**Mus musculus Thnsl2 Threonine synthase-like 2**

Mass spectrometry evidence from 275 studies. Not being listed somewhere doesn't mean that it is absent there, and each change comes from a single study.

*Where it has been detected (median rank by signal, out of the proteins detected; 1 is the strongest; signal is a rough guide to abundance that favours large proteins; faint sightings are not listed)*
kidney — no. 480 of 4800 (28 studies, middle half 370 to 620)
kidney tubules — no. 670 of 6100 (2 studies, 600 to 740)
muscle — no. 570 of 3500 (1 study)
nucleus pulposus — no. 700 of 4300 (1 study)
pancreas — no. 1000 of 7400 (2 studies)
urine — no. 440 of 1300 (2 studies, 250 to 630)
glomerulus — no. 910 of 5100 (4 studies, 660 to 4000)
kidney (Mus musculus with Mouse kidney parvovirus) — no. 600 of 2100 (1 study)
liver — no. 1000 of 4800 (89 studies, middle half 800 to 1300)
thoracic aorta — no. 1500 of 7900 (1 study)
glomeruli — no. 1700 of 9700 (1 study)
rectus femoris muscle — no. 900 of 2700 (1 study)
visceral adipose tissue — no. 1500 of 6300 (2 studies, 1300 to 1700)
midbrain — no. 1500 of 5100 (1 study)
hepatocytes — no. 1400 of 3900 (5 studies, 730 to 4200)
cerebrospinal fluid — no. 1200 of 2800 (1 study)
kidney cortex — no. 960 of 1800 (1 study)
subcutaneous adipose tissue — no. 1800 of 6200 (2 studies)
distal colon — no. 1800 of 6000 (1 study)
alveolar type 2 cells — no. 1500 of 3700 (1 study)
gastrocnemius muscle — no. 1600 of 4100 (3 studies, 1400 to 1800)
aorta — no. 1700 of 4600 (2 studies, 1500 to 1900)
kidney glomerulus — no. 2400 of 8800 (1 study)
retina — no. 2300 of 7500 (2 studies, 1400 to 3100)
primary hepatocytes — no. 1900 of 4900 (2 studies, 1100 to 2600)
ileum — no. 2100 of 6100 (1 study)
gastric epithelial cells — no. 1800 of 4400 (1 study)
sublingual gland — no. 1700 of 3900 (1 study)
pancreatic islets — no. 2400 of 7200 (4 studies, 2100 to 3700)
subcutaneous white adipose tissue — no. 2400 of 6900 (2 studies, 1800 to 3000)
skeletal muscle — no. 1800 of 3800 (7 studies, 1100 to 5100)
cortical astrocytes — no. 2500 of 6500 (1 study)
Paneth cells (Mus musculus with Salmonella enterica) — no. 2100 of 4600 (1 study)
abscess interface (Mus musculus with Staphylococcus aureus) — no. 1400 of 2200 (1 study)
tibialis anterior muscle — no. 1500 of 2500 (2 studies, 1000 to 2100)
quadriceps muscle — no. 2000 of 4000 (3 studies, 1200 to 2600)
heart — no. 2200 of 4900 (10 studies, middle half 1600 to 2500)
heart left ventricle — no. 2200 of 5100 (2 studies, 1800 to 2700)
Paneth cells — no. 2200 of 4600 (1 study)
proximal colon — no. 2500 of 5900 (1 study)
calvarial osteoblasts — no. 2300 of 4800 (1 study)
epididymal white adipose tissue — no. 2400 of 5500 (4 studies, 2100 to 3300)
testis — no. 2800 of 7200 (5 studies, 2500 to 3300)
right ventricle — no. 2300 of 4800 (2 studies, 2000 to 2600)
jejunum — no. 2900 of 7600 (2 studies, 2700 to 3200)
forebrain — no. 2900 of 7600 (1 study)
colon (Mus musculus with Citrobacter rodentium) — no. 2300 of 4700 (1 study)
astrocytes — no. 2800 of 6800 (2 studies, 2800 to 2900)
intestine — no. 2700 of 6000 (4 studies, 1700 to 3300)
brown adipose tissue — no. 2600 of 5400 (4 studies, 2400 to 2900)
submandibular gland — no. 2200 of 3900 (1 study)
muscle stem cells — no. 2700 of 5900 (2 studies, 1100 to 4400)
lung — no. 2900 of 6300 (12 studies, middle half 2400 to 3400)
left ventricle — no. 2500 of 4800 (3 studies, 2200 to 3200)
right atrium — no. 2700 of 5500 (2 studies, 2000 to 3500)
colon — no. 3500 of 8800 (3 studies, 1900 to 7000)
left atrium — no. 2700 of 5300 (2 studies, 2100 to 3400)
hippocampus — no. 3100 of 6800 (9 studies, middle half 2600 to 4100)
sciatic nerve — no. 3200 of 7000 (3 studies, 2200 to 3400)
thalamus — no. 3600 of 8800 (1 study)
NSC-34 cells — no. 3100 of 6300 (1 study)
soleus muscle — no. 2700 of 4800 (5 studies, 610 to 3300)
adipose tissue — no. 3200 of 6500 (1 study)
stomach — no. 3500 of 7700 (3 studies, 1900 to 4900)
small intestine — no. 3400 of 6900 (1 study)
AML12 cells — no. 3100 of 5800 (2 studies, 2600 to 3600)
brain — no. 3400 of 6700 (16 studies, middle half 3000 to 4100)
cortex — no. 3400 of 6700 (1 study)
hypothalamus — no. 3500 of 7100 (3 studies, 1000 to 4600)
dorsal root ganglion — no. 3700 of 7900 (3 studies, 2900 to 4700)
striatum — no. 3500 of 7000 (2 studies, 1800 to 5200)
brain endothelial cells — no. 3400 of 6400 (2 studies, 3200 to 3600)
naive CD4+ T cells — no. 2800 of 4500 (1 study)
lung tumor — no. 3200 of 5500 (1 study)
lung fibroblasts — no. 3600 of 7100 (1 study)
small intestine epithelium — no. 3100 of 4900 (1 study)
liver sinusoidal endothelial cells — no. 3600 of 6500 (1 study)
cerebellum — no. 3600 of 6600 (3 studies, 3200 to 4600)
colon epithelial cells — no. 3800 of 7300 (2 studies, 3400 to 4300)
fibroblasts — no. 4000 of 7900 (1 study)
cerebral cortex — no. 3800 of 7000 (4 studies, 2900 to 5200)
diaphragm — no. 3800 of 6100 (1 study)
paw skin — no. 4100 of 6900 (2 studies, 3800 to 4300)
spermatogonia — no. 4200 of 7300 (1 study)
nucleus accumbens — no. 3600 of 5400 (1 study)
N9 microglia — no. 4000 of 6300 (1 study)
embryonic fibroblasts — no. 4600 of 7800 (2 studies, 3600 to 5500)
prefrontal cortex — no. 4200 of 6300 (2 studies, 4100 to 4200)
spinal cord stem cell cultures — no. 4600 of 7700 (1 study)
intestinal epithelial cells — no. 4500 of 7300 (1 study)
thymus — no. 4700 of 7900 (2 studies, 4300 to 5200)
gonadal white adipocytes — no. 4800 of 7600 (1 study)
ovary — no. 4600 of 6900 (2 studies, 3800 to 5300)
spleen — no. 5100 of 8300 (3 studies, 2700 to 5500)
microglia — no. 4800 of 7000 (5 studies, 3500 to 5200)

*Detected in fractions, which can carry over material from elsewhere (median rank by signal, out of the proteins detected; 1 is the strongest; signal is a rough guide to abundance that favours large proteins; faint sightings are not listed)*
liver, cytoplasm — no. 710 of 6600 (1 study)
liver, post-nuclear supernatant — no. 660 of 3800 (1 study)
kidney, extracted fraction — no. 590 of 2300 (1 study)
primary hepatocytes, culture medium — no. 710 of 2900 (1 study)
kidney, nuclear extract — no. 1200 of 7200 (1 study)
gastrocnemius muscle, soluble fraction — no. 960 of 4300 (1 study)
liver, membranes — no. 910 of 3500 (1 study)

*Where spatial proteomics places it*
cytoplasm — liver

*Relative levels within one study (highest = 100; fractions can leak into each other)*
kidney 100, liver 41, brain 12
kidney 100
kidney 100, liver 52, brain 13
kidney 100, liver 60, stomach 27, small intestine 18, down to brain 6
dorsal root ganglion 100, sciatic nerve 78, dorsal spinal cord 71, paw skin 47

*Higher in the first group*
brain of C57BL/6J mice; 4 weeks vs 1 week of age: 2.4-fold (n=9)
hippocampus of 10-week-old male mice; CMTR1 conditional knockout (Emx1-Cre) vs wild type: 1.3-fold (n=4)
inguinal white adipose tissue of adult male C57BL/6J mice; high-fat diet-induced obesity vs chow-fed control: 2.3-fold (n=5)
mini-gut organoids grown from mouse Lgr5+ intestinal stem cells in Matrigel; differentiated enterocyte-like state (Wnt inhibition with IWP-2) vs crypt-like state (Wnt stimulation with CHIR99021): 9.2-fold (n=3)
mini-gut organoids grown in Matrigel from mouse Lgr5+ intestinal stem cells; differentiated (Wnt inhibition, IWP-2) vs crypt-like (Wnt stimulation, CHIR99021): 9.7-fold (n=3)
kidney of C57BL/6J mice; 4 weeks vs 1 week of age: 1.6-fold (n=10)
cytoplasmic fraction of livers from 3-month-old C57BL/6 mice; hepatocyte-specific Atg7 knockout vs control: 1.5-fold
pancreatic islets of female mice; beta-cell Vps41 knockout vs floxed control: 1.9-fold (n=3)
spleen of C57BL/6J mice; 4 weeks vs 1 week of age: 2.2-fold (n=10)
murine T cells; hypoxia vs normoxia, wild type: 1.7-fold (n=4)

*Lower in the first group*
primary CD4+ T cells from mice transduced with an empty vector; CD3/CD28 activation for 24 h vs non-stimulated, empty vector: 2.1-fold (n=4)
primary CD4+ T cells from mice transduced with an empty vector; CD3/CD28 activation for 48 h vs non-stimulated, empty vector: 2-fold (n=4)
EpCAM+ colonic epithelial cells sorted from distal colon of C57BL/6 mice; wild-type C. rodentium-attached cells (6 dpi) vs uninfected: 4.9-fold (n=3)
EpCAM+ colonic epithelial cells sorted from distal colon of C57BL/6 mice; CRM12 C. rodentium-attached cells (6 dpi) vs uninfected: 4.6-fold (n=3)
EpCAM+ colonic epithelial cells sorted from distal colon of C57BL/6 mice; C. rodentium-attached vs non-attached cells, CRM12 infection at 6 dpi: 1.4-fold (n=3)
epididymal visceral white adipose tissue of mice; 8 weeks high-fat diet vs 8 weeks regular chow: quantified only in chow 8 wk (n=5)
epididymal visceral white adipose tissue of mice; 4 weeks high-fat diet then 4 weeks chow vs 8 weeks regular chow: quantified only in chow 8 wk (n=5)
gastrocnemius muscle of adult male mice; COX10 knockout vs wild type: 2.4-fold (n=3)
mouse embryonic stem cell-derived gastruloids; 48 h vs 0 h: quantified only in 0 h (n=3)
mouse embryonic stem cell-derived gastruloids; 72 h vs 0 h: quantified only in 0 h (n=3)
hypothalamus of male diet-induced obese C57BL/6J mice; GLP-1RA/tesaglitazar conjugate vs vehicle: 2.7-fold (n=5)
intestinal epithelial cells isolated from the colon of mice; wild-type Citrobacter rodentium infection vs uninfected: 2.3-fold (n=2)
kidney of adult mice; unilateral ureteral obstruction vs sham operation: 34-fold (n=5)
kidney of male mice; ischemia-reperfusion injury vs sham, both on control diet: 1.5-fold (n=3)
extracted fraction of kidneys from mice; Pkd1nl/nl vs wild type: 6.5-fold (n=4)
kidney of mice with hepatocyte-specific Uox deletion and control mice; liver-specific Uox knockout vs control: 1.6-fold (n=6)
left ventricle of adult mice; high-fat diet, L-NAME and chronic hypoxia vs standard chow diet: 1.5-fold (n=5)
liver of male C57BL/6 mice; CCl4 vs olive oil control: 1.3-fold (n=3)
livers of adult female mice after 24 h fasting; hepatocyte Tsc1 knockout with RagA GTP vs wild type: 1.6-fold (n=4)
right ventricle of adult mice; high-fat diet, L-NAME and chronic hypoxia vs standard chow diet: 1.5-fold (n=4)
right ventricle of adult mice; chronic hypoxia vs standard chow diet (normoxia): 1.5-fold (n=4)

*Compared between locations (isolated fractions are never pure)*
Mus musculus; distal vs proximal colon epithelium: 3.6-fold higher (n=4)
Mus musculus; kidney vs brain: 8.6-fold higher (n=2)
Mus musculus; kidney vs brain: 7.5-fold higher (n=2)
Mus musculus nuclear extract; kidney vs liver, ZT4: 2.9-fold higher (n=3)
Mus musculus nuclear extract; kidney vs liver, ZT7: 2.8-fold higher (n=3)
Mus musculus nuclear extract; kidney vs liver, ZT10: 3.6-fold higher (n=3)
Mus musculus; abscess vs cortex, 4 days post infection: quantified only in Cortex 4 dpi (n=3)
Mus musculus; liver vs brain: 3.6-fold higher (n=2)
Mus musculus; liver vs brain: 3.9-fold higher (n=2)
Mus musculus; lung vs kidney: quantified only in kidney (n=3)
Mus musculus nuclear extract; lung vs liver, ZT7: 3.9-fold lower (n=3)
Mus musculus nuclear extract; lung vs liver, ZT10: 8.9-fold lower (n=3)